Title: Mycbp, Myc binding protein in Rattus norvegicus

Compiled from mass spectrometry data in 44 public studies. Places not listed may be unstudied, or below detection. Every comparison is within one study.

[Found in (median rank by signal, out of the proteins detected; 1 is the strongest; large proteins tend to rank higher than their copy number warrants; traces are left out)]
PC12 cells	#670 of 3900 (1 study)
atrial cardiomyocytes	#820 of 4400 (1 study)
testis	#880 of 4400 (2 studies, 830 to 940)
kidney tubules	#1400 of 5900 (1 study)
cardiomyocytes	#1100 of 3500 (2 studies, 570 to 1600)
kidney	#1500 of 6200 (4 studies, 870 to 1800)
lung	#1800 of 7600 (2 studies, 1700 to 2000)
INS-1 cells	#1400 of 4600 (1 study)
glomerulus	#1700 of 6200 (1 study)
bronchoalveolar lavage fluid	#710 of 1100 (1 study)
primitive heart tube	#2000 of 7100 (1 study)
astrocytes	#1400 of 3700 (1 study)
heart primordium	#2100 of 7200 (1 study)
heart	#1600 of 4400 (7 studies, 810 to 2800)
primary hepatocytes	#1200 of 2200 (1 study)
thymus	#1600 of 3800 (1 study)
cerebellar white matter	#1900 of 4900 (1 study)
right ventricle	#2000 of 5300 (1 study)
spermatids	#1800 of 4200 (1 study)
liver	#1700 of 3500 (6 studies, 1500 to 2200)
bone marrow mesenchymal stromal cells	#2500 of 7300 (1 study)
right atrium	#2300 of 5700 (1 study)
left ventricle	#2300 of 5400 (1 study)
spermatocytes	#2100 of 4300 (1 study)
heart left ventricle	#1900 of 3400 (1 study)
cortical neurons	#2300 of 4700 (1 study)
left atrium	#2600 of 5600 (1 study)
cerebellum molecular layer	#2600 of 5100 (1 study)
frontal cortex	#3200 of 6700 (1 study)
submandibular gland	#2700 of 4700 (1 study)
INS-1E cells	#3300 of 6300 (2 studies, 1600 to 4900)
neurointermediate lobe of pituitary	#3800 of 7400 (2 studies, 3100 to 4600)
hippocampus	#4300 of 8500 (2 studies, 3500 to 5100)

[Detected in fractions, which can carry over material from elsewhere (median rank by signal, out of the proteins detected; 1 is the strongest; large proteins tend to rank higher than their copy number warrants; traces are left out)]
liver, microsomes	#1400 of 5400 (1 study)
INS-1E cells, nucleus	#2500 of 9300 (1 study)

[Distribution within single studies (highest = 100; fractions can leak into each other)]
testis 100, kidney 46, lung 35, skeletal muscle 19
microvascular fragment spheroids 100, angiotumoroids 83, tumor cell spheroids 41
fractions of INS-1E cells: nucleus 100, cytoplasm 87, whole 30, membranes 12

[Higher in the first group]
angiotumoroid (tumor cells plus microvascular fragments) vs tumor cell spheroid [angiotumoroids of primary rat breast tumor cells co-cultured with adipose-derived microvascular fragments in low-attachment culture vs spheroids of primary rat breast tumor cells grown in low-attachment culture]: 1.9-fold (n=4)
Torin1 vs untreated, wild type [rat RCS chondrosarcoma cells]: quantified only in WT Torin1 (n=4)

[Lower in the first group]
pork protein diet vs casein diet [liver of male Sprague-Dawley rats]: 3.3-fold (n=10)
Torin1 vs untreated, Tex264 knockout [rat RCS chondrosarcoma cells]: 1.6-fold (n=4)

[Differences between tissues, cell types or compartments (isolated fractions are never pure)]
cardiac fibroblasts vs cardiomyocytes [Rattus norvegicus]: 1.9-fold lower (n=3)
cytoplasm vs total lysate [Rattus norvegicus INS-1E cells]: 2.1-fold higher (n=3)
membrane fraction vs total lysate [Rattus norvegicus INS-1E cells]: 3.1-fold lower (n=3)
nucleus vs total lysate [Rattus norvegicus INS-1E cells]: 3.1-fold higher (n=3)
leg muscle vs kidney [Rattus norvegicus]: 2.2-fold lower (n=4)
testis vs kidney [Rattus norvegicus]: 2.2-fold higher (n=4)
testis vs liver [Rattus norvegicus]: 2.4-fold higher (n=3)